# UBC core domain-containing protein (ENSRNOG00000067007), Rattus norvegicus

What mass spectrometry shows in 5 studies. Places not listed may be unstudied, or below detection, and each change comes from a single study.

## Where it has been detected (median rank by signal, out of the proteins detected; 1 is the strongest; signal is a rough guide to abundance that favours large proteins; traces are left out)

- NR8383 cells — no. 830 of 6000 (1 study)
- bone marrow mesenchymal stromal cells — no. 940 of 7300 (1 study)
- spinal cord — no. 2500 of 6700 (2 studies, 500 to 4400)
- frontal cortex — no. 2200 of 4800 (1 study)